BGL2 (Glucan 1,3-beta-glucosidase) in Saccharomyces cerevisiae

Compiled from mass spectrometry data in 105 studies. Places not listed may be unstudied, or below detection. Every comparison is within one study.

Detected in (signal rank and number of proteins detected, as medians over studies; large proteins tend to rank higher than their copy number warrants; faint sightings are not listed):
colonies; no. 61 of 2500 (1 study)
cultured cells; no. 270 of 2900 (88 studies, middle half 180 to 450)
yeast bread (Triticum aestivum with Saccharomyces cerevisiae); no. 390 of 1400 (1 study)
meiotic cells; no. 990 of 2600 (1 study)

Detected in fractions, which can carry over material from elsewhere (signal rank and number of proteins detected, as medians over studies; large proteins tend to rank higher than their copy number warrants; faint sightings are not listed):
cultured cells, vacuolar membrane; no. 170 of 2600 (1 study)
cultured cells, vacuoles; no. 160 of 2000 (2 studies, 94 to 220)
cultured cells, nucleus; no. 260 of 3300 (1 study)
cultured cells, insoluble fraction; no. 310 of 2800 (1 study)
cultured cells, 12,000 g pellet; no. 390 of 3600 (1 study)
cultured cells, 6,000 g pellet; no. 490 of 4000 (1 study)
cultured cells, 24,000 g pellet; no. 490 of 3400 (1 study)
cultured cells, soluble fraction; no. 490 of 2700 (2 studies, 320 to 660)
cultured cells, 1,000 g pellet; no. 600 of 3900 (1 study)
cultured cells, 3,000 g pellet; no. 680 of 3900 (1 study)
cultured cells, mitochondria; no. 700 of 3500 (2 studies, 620 to 780)
cultured cells, carbonate-washed membranes; no. 860 of 2900 (1 study)
cultured cells, chromatin; no. 1100 of 4300 (2 studies, 960 to 1300)

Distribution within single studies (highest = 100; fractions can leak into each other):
fractions of cultured cells: whole 100, ER membranes, Rtn1 immunoisolation 82, carbonate-washed membranes 34, crude membranes 20
fractions of cultured cells: 50 kDa filter retentate 100, 30 kDa filter retentate 39, 100 kDa filter retentate 19
fractions of cultured cells: 6,000 g pellet 100, 12,000 g pellet 95, 1,000 g pellet 81, 3,000 g pellet 75, down to 78,000 g pellet 14

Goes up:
wild-type Saccharomyces cerevisiae cells grown in SCD medium | tunicamycin (4 h) vs untreated | 1.5× (n=4)
Saccharomyces cerevisiae bioethanol strain Ethanol Red grown in anaerobic glucose-limited chemostats | 12 °C vs 30 °C | 3× (n=3)
whole-cell extracts of Saccharomyces cerevisiae cells sorted by replicative age | replicatively aged vs young cells, both in normal 2% dextrose | 5× (n=3)
Saccharomyces cerevisiae cells grown in synthetic complete glucose medium | ups1Δ vs wild type | 1.5× (n=4)
Saccharomyces cerevisiae cells | 42 °C for 60 min vs 25 °C, Hsf1-depleted Msn2/4-deleted cells | 1.5× (n=3)
clarified lysate of Saccharomyces cerevisiae BY4742 cells from log-phase culture | desiccated and rehydrated soluble fraction vs total lysate | 1.6× (n=3)
whole-cell homogenate of Saccharomyces cerevisiae (strain SSY122) cells grown in SCD medium | 8 mM DTT (2 h) vs untreated | 2.7× (n=3)
whole-cell homogenate of Saccharomyces cerevisiae (strain SSY122) cells grown in SCD medium | 2 ug/ml tunicamycin (3 h) vs untreated | 2.8× (n=3)
haploid Saccharomyces cerevisiae cells grown in SCD medium | prior heat shock vs no heat shock, 1 h glucose starvation | 1.6× (n=4)
vacuoles isolated from Saccharomyces cerevisiae cells | vps1 deletion vs wild type | 3.1× (n=3)

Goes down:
soluble fraction of Saccharomyces cerevisiae cultures | 37 °C for 30 min then recovery at 25 °C vs 25 °C | 2.1× (n=3)
glucose-limited chemostat cultures of Saccharomyces cerevisiae CEN.PK113-7D | two-compartment scale-down system with glucose gradients vs single well-mixed chemostat | 1.8× (n=18)
chromatin fraction of alpha-factor G1-arrested Saccharomyces cerevisiae cells | Zeocin vs untreated, in wild-type cells | 2× (n=3)
whole cells of Saccharomyces cerevisiae strain BY4741 | oleate vs glucose as carbon source | 2.6× (n=4)

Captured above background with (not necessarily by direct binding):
FTP affinity purifications from Saccharomyces cerevisiae cells | wild-type uS5-FTP pull-down vs FTP alone | 12× (n=4)
anti-V5 pull-downs of V5-Pdr3 from W303 yeast cells vs anti-V5 pull-downs from W303 yeast cells (no V5 tag control) | V5-Pdr3 pull-down vs untagged control, both under import stress | 2.5× (n=2)
anti-FLAG pull-downs from lysed mitochondria of Saccharomyces cerevisiae | Phb2-FLAG pull-down vs untagged wild-type control, LDS elution | quantified only in Phb2-FLAG (n=3)

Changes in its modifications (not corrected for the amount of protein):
S137 phosphorylation (P15703): Saccharomyces cerevisiae wild-type cells grown in synthetic dextrose complete medium | nitrogen starvation vs exponential growth, wild type | 2.5× higher (n=6)
S145 phosphorylation (P15703): Saccharomyces cerevisiae cells grown in synthetic dextrose complete medium | rapamycin for 1 h vs untreated, in npr1 deletion cells | 1.7× higher (n=3)